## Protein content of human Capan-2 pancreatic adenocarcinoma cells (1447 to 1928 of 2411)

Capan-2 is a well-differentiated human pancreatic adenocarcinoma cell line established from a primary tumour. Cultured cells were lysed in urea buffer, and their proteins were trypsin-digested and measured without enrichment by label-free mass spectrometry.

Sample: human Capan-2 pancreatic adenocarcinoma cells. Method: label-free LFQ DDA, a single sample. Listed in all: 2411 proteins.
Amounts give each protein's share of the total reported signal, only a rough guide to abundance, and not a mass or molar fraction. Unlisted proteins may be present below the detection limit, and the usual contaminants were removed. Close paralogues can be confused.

| Rank | Gene name | Abundance (ppm) |
| --- | --- | --- |
| 1447 | TSFM | 50 |
| 1448 | CDC5L | 50 |
| 1449 | GPHN | 50 |
| 1450 | SLC1A5 | 50 |
| 1451 | RUFY1 | 50 |
| 1452 | CCDC47 | 50 |
| 1453 | HSD17B12 | 50 |
| 1454 | DBN1 | 49 |
| 1455 | PCLAF | 49 |
| 1456 | LARP1 | 49 |
| 1457 | ABHD10 | 49 |
| 1458 | VRK1 | 49 |
| 1459 | RAD21 | 49 |
| 1460 | PMVK | 49 |
| 1461 | ASNS | 49 |
| 1462 | YTHDF2 | 49 |
| 1463 | HDGFL2 | 49 |
| 1464 | METAP2 | 49 |
| 1465 | FAM114A1 | 49 |
| 1466 | MTA2 | 49 |
| 1467 | NDUFS6 | 49 |
| 1468 | CSTF2 | 49 |
| 1469 | CD46 | 48 |
| 1470 | PDXDC1 | 48 |
| 1471 | HEXIM1 | 48 |
| 1472 | CDCP1 | 48 |
| 1473 | KIF23 | 48 |
| 1474 | UBE2Z | 48 |
| 1475 | ACY1 | 48 |
| 1476 | IFI35 | 48 |
| 1477 | SMU1 | 48 |
| 1478 | LIPA | 48 |
| 1479 | TICAM2/TMED7 | 48 |
| 1480 | RO60 | 48 |
| 1481 | NT5C3A | 48 |
| 1482 | IFIT1 | 47 |
| 1483 | TOR1AIP1 | 47 |
| 1484 | LZIC | 47 |
| 1485 | NPM3 | 47 |
| 1486 | PRKCI | 47 |
| 1487 | MOB1A | 47 |
| 1488 | PIP4K2C | 47 |
| 1489 | MX1 | 47 |
| 1490 | PBDC1 | 47 |
| 1491 | LUC7L3 | 47 |
| 1492 | CTBP2 | 47 |
| 1493 | PEA15 | 47 |
| 1494 | PTCD1 | 47 |
| 1495 | PFKM | 47 |
| 1496 | SEC62 | 47 |
| 1497 | HLA-DRA | 47 |
| 1498 | SNRPB2 | 46 |
| 1499 | ELOVL1 | 46 |
| 1500 | ERLIN2 | 46 |
| 1501 | ALDH3B1 | 46 |
| 1502 | ARHGEF16 | 46 |
| 1503 | PYCR1 | 46 |
| 1504 | PPP4R2 | 46 |
| 1505 | PLOD3 | 46 |
| 1506 | SRP54 | 46 |
| 1507 | RBM12 | 46 |
| 1508 | CSTF1 | 46 |
| 1509 | BRD4 | 46 |
| 1510 | BLVRA | 46 |
| 1511 | MGMT | 46 |
| 1512 | YARS2 | 46 |
| 1513 | SEPTIN10 | 46 |
| 1514 | CISD1 | 46 |
| 1515 | SHMT1 | 46 |
| 1516 | MET | 45 |
| 1517 | PPP1R13L | 45 |
| 1518 | NDUFAF2 | 45 |
| 1519 | DIS3 | 45 |
| 1520 | LAMC1 | 45 |
| 1521 | TSPAN6 | 45 |
| 1522 | DDAH1 | 45 |
| 1523 | PACSIN2 | 45 |
| 1524 | NCAPH | 45 |
| 1525 | TRIM16 | 45 |
| 1526 | KGD4 | 45 |
| 1527 | YTHDF3 | 45 |
| 1528 | TRMT6 | 45 |
| 1529 | COPS5 | 45 |
| 1530 | ZC3H15 | 44 |
| 1531 | P4HA1 | 44 |
| 1532 | HSBP1 | 44 |
| 1533 | TMED4 | 44 |
| 1534 | DDX27 | 44 |
| 1535 | NMI | 44 |
| 1536 | FAF2 | 44 |
| 1537 | PRPS2 | 44 |
| 1538 | PMPCB | 44 |
| 1539 | AK3 | 44 |
| 1540 | SARS1 | 44 |
| 1541 | TGFBI | 44 |
| 1542 | DNAJA3 | 44 |
| 1543 | ATL2 | 43 |
| 1544 | PITPNB | 43 |
| 1545 | TRA2A | 43 |
| 1546 | RRM2 | 43 |
| 1547 | RRP12 | 43 |
| 1548 | LSM4 | 43 |
| 1549 | SMAP | 43 |
| 1550 | OCLN | 43 |
| 1551 | DRG1 | 43 |
| 1552 | TOR1AIP2 | 43 |
| 1553 | NFKB1 | 43 |
| 1554 | NAGK | 43 |
| 1555 | CHERP | 43 |
| 1556 | PLRG1 | 43 |
| 1557 | PMM2 | 43 |
| 1558 | EBNA1BP2 | 43 |
| 1559 | PPP3CA/PPP3CB | 43 |
| 1560 | SNX5 | 43 |
| 1561 | HM13 | 43 |
| 1562 | SMNDC1 | 43 |
| 1563 | COPS2 | 43 |
| 1564 | ENSA | 43 |
| 1565 | NNMT | 42 |
| 1566 | SART1 | 42 |
| 1567 | SKIC8 | 42 |
| 1568 | BAX | 42 |
| 1569 | BAIAP2L1 | 42 |
| 1570 | LSS | 42 |
| 1571 | PYM1 | 42 |
| 1572 | PGP | 42 |
| 1573 | RTRAF | 42 |
| 1574 | ATP5MK | 42 |
| 1575 | TSPAN1 | 42 |
| 1576 | PTRHD1 | 42 |
| 1577 | AP3D1 | 42 |
| 1578 | NHLRC2 | 42 |
| 1579 | FAM83H | 42 |
| 1580 | CISD2 | 42 |
| 1581 | GLB1 | 42 |
| 1582 | NUP50 | 42 |
| 1583 | CST3 | 41 |
| 1584 | PCYT1A | 41 |
| 1585 | F11R | 41 |
| 1586 | TM9SF4 | 41 |
| 1587 | FAM136A | 41 |
| 1588 | PSIP1 | 41 |
| 1589 | SCARB2 | 41 |
| 1590 | ATP6V0D1 | 41 |
| 1591 | ATP6V1B2 | 41 |
| 1592 | MCU | 41 |
| 1593 | ACAA1 | 41 |
| 1594 | UBE2T | 41 |
| 1595 | ASL | 41 |
| 1596 | RNF40 | 41 |
| 1597 | STRBP | 41 |
| 1598 | DPYSL3 | 41 |
| 1599 | TRAPPC3 | 41 |
| 1600 | LAMTOR1 | 41 |
| 1601 | ZC3H14 | 41 |
| 1602 | PPP2R5D | 41 |
| 1603 | ERBIN | 40 |
| 1604 | NT5DC1 | 40 |
| 1605 | GAR1 | 40 |
| 1606 | SORBS1 | 40 |
| 1607 | GNG12 | 40 |
| 1608 | CPSF7 | 40 |
| 1609 | TIMM50 | 40 |
| 1610 | RAB3GAP1 | 40 |
| 1611 | DUSP23 | 40 |
| 1612 | SRPRA | 40 |
| 1613 | HKDC1 | 40 |
| 1614 | AHCYL1 | 40 |
| 1615 | LARP4 | 40 |
| 1616 | CWC15 | 40 |
| 1617 | SDHB | 40 |
| 1618 | SEPTIN8 | 40 |
| 1619 | CDK6 | 40 |
| 1620 | BCAM | 40 |
| 1621 | DHRS7 | 40 |
| 1622 | MCMBP | 40 |
| 1623 | POLR2H | 40 |
| 1624 | ITCH | 40 |
| 1625 | ADGRE5 | 40 |
| 1626 | NHP2 | 40 |
| 1627 | SCAMP2 | 40 |
| 1628 | PSMD9 | 40 |
| 1629 | SRPK1 | 40 |
| 1630 | MISP | 40 |
| 1631 | FKBP8 | 40 |
| 1632 | UAP1 | 39 |
| 1633 | BTF3L4 | 39 |
| 1634 | DSC2 | 39 |
| 1635 | STX12 | 39 |
| 1636 | GMPPB | 39 |
| 1637 | PARVA | 39 |
| 1638 | ENAH | 39 |
| 1639 | PYGL | 39 |
| 1640 | SPTBN2 | 39 |
| 1641 | GATD3 | 39 |
| 1642 | UBTF | 39 |
| 1643 | CMBL | 39 |
| 1644 | DYNLT1 | 39 |
| 1645 | ILVBL | 39 |
| 1646 | SNX3 | 39 |
| 1647 | PELP1 | 39 |
| 1648 | ZFR | 39 |
| 1649 | IGF2BP2 | 39 |
| 1650 | TMX2 | 39 |
| 1651 | PRPF40A | 39 |
| 1652 | GYG1 | 38 |
| 1653 | F3 | 38 |
| 1654 | GCLM | 38 |
| 1655 | TRMT10C | 38 |
| 1656 | CTNNBL1 | 38 |
| 1657 | HMGN3 | 38 |
| 1658 | RIC8A | 38 |
| 1659 | GBE1 | 38 |
| 1660 | DPP9 | 38 |
| 1661 | SON | 38 |
| 1662 | GCSH | 38 |
| 1663 | ESRP1 | 38 |
| 1664 | DNPH1 | 38 |
| 1665 | PTPN11 | 38 |
| 1666 | EXOSC7 | 38 |
| 1667 | MBOAT7 | 38 |
| 1668 | PYCR3 | 38 |
| 1669 | EPS8 | 38 |
| 1670 | TMCO1 | 38 |
| 1671 | PTPRF | 38 |
| 1672 | NUP160 | 37 |
| 1673 | NDUFS3 | 37 |
| 1674 | ALDOC | 37 |
| 1675 | RNF2 | 37 |
| 1676 | ATAD3B | 37 |
| 1677 | SUMF1 | 37 |
| 1678 | ADPRS | 37 |
| 1679 | TAOK3 | 37 |
| 1680 | EXOSC4 | 37 |
| 1681 | KIF11 | 37 |
| 1682 | TUBG1/TUBG2 | 37 |
| 1683 | ACOT13 | 37 |
| 1684 | PMPCA | 37 |
| 1685 | NOSIP | 37 |
| 1686 | BCAT1 | 36 |
| 1687 | OPA1 | 36 |
| 1688 | DNAJC7 | 36 |
| 1689 | GTF2F2 | 36 |
| 1690 | CNP | 36 |
| 1691 | TMED2 | 36 |
| 1692 | MTX2 | 36 |
| 1693 | DCTPP1 | 36 |
| 1694 | OGT | 36 |
| 1695 | HP1BP3 | 36 |
| 1696 | TOP2A | 36 |
| 1697 | HDAC2 | 36 |
| 1698 | PLBD1 | 36 |
| 1699 | ITPRID2 | 36 |
| 1700 | LAMTOR2 | 36 |
| 1701 | CAT | 36 |
| 1702 | ECHDC1 | 36 |
| 1703 | ABI1 | 36 |
| 1704 | TRIP13 | 36 |
| 1705 | MRPS7 | 35 |
| 1706 | NUDCD2 | 35 |
| 1707 | PYCR2 | 35 |
| 1708 | NDUFV1 | 35 |
| 1709 | PPP5C | 35 |
| 1710 | DPM3 | 35 |
| 1711 | BUD31 | 35 |
| 1712 | PAPSS1 | 35 |
| 1713 | DNAJC13 | 35 |
| 1714 | ZW10 | 35 |
| 1715 | ECPAS | 35 |
| 1716 | ALDH2 | 35 |
| 1717 | LANCL1 | 35 |
| 1718 | RFC4 | 35 |
| 1719 | IVL | 35 |
| 1720 | NUP37 | 35 |
| 1721 | ERGIC2 | 35 |
| 1722 | RPE | 35 |
| 1723 | RFC3 | 35 |
| 1724 | IK | 35 |
| 1725 | RBM47 | 35 |
| 1726 | HTATSF1 | 35 |
| 1727 | PGRMC2 | 35 |
| 1728 | STXBP2 | 35 |
| 1729 | PPP1R8 | 35 |
| 1730 | PDZD11 | 34 |
| 1731 | AP3B1 | 34 |
| 1732 | NDUFV2 | 34 |
| 1733 | GALNT3 | 34 |
| 1734 | ATP5MG | 34 |
| 1735 | ALDH3A2 | 34 |
| 1736 | DPM1 | 34 |
| 1737 | ADAM9 | 34 |
| 1738 | SNW1 | 34 |
| 1739 | MRPS35 | 34 |
| 1740 | CLIP2 | 34 |
| 1741 | CZIB | 34 |
| 1742 | BOP1 | 34 |
| 1743 | DENR | 34 |
| 1744 | EMD | 34 |
| 1745 | CUL2 | 34 |
| 1746 | NPTN | 34 |
| 1747 | NIP7 | 34 |
| 1748 | FAM162A | 34 |
| 1749 | RCN2 | 33 |
| 1750 | PTCD3 | 33 |
| 1751 | LDLR | 33 |
| 1752 | CST6 | 33 |
| 1753 | ADPGK | 33 |
| 1754 | PIN1 | 33 |
| 1755 | ARHGEF1 | 33 |
| 1756 | PRKRA | 33 |
| 1757 | SYAP1 | 33 |
| 1758 | RPAP3 | 33 |
| 1759 | ACACA | 33 |
| 1760 | ELMO3 | 33 |
| 1761 | H1-0 | 33 |
| 1762 | PTPN6 | 33 |
| 1763 | AP1M1 | 33 |
| 1764 | TPX2 | 33 |
| 1765 | NAA10 | 33 |
| 1766 | THYN1 | 33 |
| 1767 | AP2A2 | 32 |
| 1768 | PSMF1 | 32 |
| 1769 | SEC22B | 32 |
| 1770 | PDS5B | 32 |
| 1771 | MSH6 | 32 |
| 1772 | CCNB1 | 32 |
| 1773 | ATAD1 | 32 |
| 1774 | ANO1 | 32 |
| 1775 | PCDH1 | 32 |
| 1776 | TRIR | 32 |
| 1777 | UNC45A | 32 |
| 1778 | FAH | 32 |
| 1779 | POLD1 | 32 |
| 1780 | NAE1 | 32 |
| 1781 | NEK7 | 32 |
| 1782 | HPDL | 32 |
| 1783 | UBXN1 | 32 |
| 1784 | MRPS31 | 32 |
| 1785 | MRPS22 | 32 |
| 1786 | CSNK2A2 | 31 |
| 1787 | IMPA1 | 31 |
| 1788 | PRNP | 31 |
| 1789 | EXOSC1 | 31 |
| 1790 | RAB18 | 31 |
| 1791 | WDR4 | 31 |
| 1792 | RRAS | 31 |
| 1793 | MEMO1 | 31 |
| 1794 | MMS19 | 31 |
| 1795 | TP53I3 | 31 |
| 1796 | CSNK1A1 | 31 |
| 1797 | EMC8 | 31 |
| 1798 | MRPS6 | 31 |
| 1799 | RAB3GAP2 | 31 |
| 1800 | AKAP8 | 31 |
| 1801 | IGBP1 | 31 |
| 1802 | NUDT4 | 30 |
| 1803 | TMEM165 | 30 |
| 1804 | DAP3 | 30 |
| 1805 | TYMP | 30 |
| 1806 | EMC1 | 30 |
| 1807 | DHX36 | 30 |
| 1808 | MRPL24 | 30 |
| 1809 | ARHGAP12 | 30 |
| 1810 | HGS | 30 |
| 1811 | YKT6 | 30 |
| 1812 | SAMM50 | 30 |
| 1813 | OSTF1 | 30 |
| 1814 | GLUL | 30 |
| 1815 | NCOA5 | 30 |
| 1816 | MSLN | 30 |
| 1817 | NUP214 | 30 |
| 1818 | KDM1A | 30 |
| 1819 | INTS3 | 30 |
| 1820 | NRDC | 30 |
| 1821 | ABCF1 | 29 |
| 1822 | RSU1 | 29 |
| 1823 | FKBP9 | 29 |
| 1824 | ZFPL1 | 29 |
| 1825 | STRN3 | 29 |
| 1826 | RPS6KA3 | 29 |
| 1827 | ZC3H4 | 29 |
| 1828 | THUMPD1 | 29 |
| 1829 | PTPN12 | 29 |
| 1830 | DDX47 | 29 |
| 1831 | NDUFB10 | 29 |
| 1832 | FIP1L1 | 29 |
| 1833 | STX7 | 29 |
| 1834 | OGFR | 29 |
| 1835 | THEM6 | 29 |
| 1836 | GIGYF2 | 29 |
| 1837 | FAM98B | 29 |
| 1838 | PLAA | 29 |
| 1839 | LYAR | 29 |
| 1840 | LNPEP | 29 |
| 1841 | DHX30 | 29 |
| 1842 | MBNL1 | 29 |
| 1843 | GLRX5 | 29 |
| 1844 | IST1 | 29 |
| 1845 | CNOT1 | 29 |
| 1846 | TMT1B | 29 |
| 1847 | LIG1 | 29 |
| 1848 | RELA | 29 |
| 1849 | SCEL | 29 |
| 1850 | NUFIP2 | 29 |
| 1851 | RRAS2 | 29 |
| 1852 | NDRG1 | 29 |
| 1853 | NIF3L1 | 29 |
| 1854 | PTRH2 | 28 |
| 1855 | SEC16A | 28 |
| 1856 | ARPC1A | 28 |
| 1857 | NTMT1 | 28 |
| 1858 | AKAP8L | 28 |
| 1859 | MRPS27 | 28 |
| 1860 | FBLIM1 | 28 |
| 1861 | ACOT1/ACOT2 | 28 |
| 1862 | CMAS | 28 |
| 1863 | NUP133 | 28 |
| 1864 | PIN4 | 28 |
| 1865 | EMG1 | 28 |
| 1866 | STK10 | 28 |
| 1867 | PTGES2 | 28 |
| 1868 | GBF1 | 28 |
| 1869 | MARCKSL1 | 28 |
| 1870 | KPNA1 | 28 |
| 1871 | TBL2 | 28 |
| 1872 | PURB | 28 |
| 1873 | SP100 | 28 |
| 1874 | SMARCB1 | 28 |
| 1875 | CAV2 | 28 |
| 1876 | TIMP2 | 28 |
| 1877 | DCUN1D1 | 28 |
| 1878 | STAMBP | 27 |
| 1879 | LRRC20 | 27 |
| 1880 | NAT10 | 27 |
| 1881 | NDUFB9 | 27 |
| 1882 | BAIAP2 | 27 |
| 1883 | EXOC8 | 27 |
| 1884 | NELFA | 27 |
| 1885 | ATP6V1G1 | 27 |
| 1886 | PNPT1 | 27 |
| 1887 | NOC2L | 27 |
| 1888 | PPM1A | 27 |
| 1889 | HERC4 | 27 |
| 1890 | ERGIC1 | 27 |
| 1891 | POLDIP3 | 27 |
| 1892 | IDH3B | 27 |
| 1893 | HNRNPLL | 27 |
| 1894 | EIF4A2 | 27 |
| 1895 | CEP170 | 27 |
| 1896 | GSDMD | 27 |
| 1897 | EXOSC6 | 27 |
| 1898 | LSR | 27 |
| 1899 | CORO7 | 27 |
| 1900 | MRPL11 | 27 |
| 1901 | KDM3B | 27 |
| 1902 | COPG2 | 27 |
| 1903 | SLC38A2 | 27 |
| 1904 | PRPSAP1 | 26 |
| 1905 | PITHD1 | 26 |
| 1906 | UFD1 | 26 |
| 1907 | H1-10 | 26 |
| 1908 | WDR12 | 26 |
| 1909 | MMAB | 26 |
| 1910 | RNF213 | 26 |
| 1911 | RANBP3 | 26 |
| 1912 | WDR18 | 26 |
| 1913 | ANLN | 26 |
| 1914 | RAB8A | 26 |
| 1915 | EHD2 | 26 |
| 1916 | SPATS2L | 26 |
| 1917 | XPO5 | 26 |
| 1918 | RACGAP1 | 26 |
| 1919 | TIMM44 | 26 |
| 1920 | NLN | 26 |
| 1921 | NDUFA9 | 26 |
| 1922 | CDC42BPA | 26 |
| 1923 | CHTOP | 26 |
| 1924 | ENDOD1 | 26 |
| 1925 | DGKA | 26 |
| 1926 | MRPL14 | 26 |
| 1927 | SHC1 | 26 |
| 1928 | CUTA | 26 |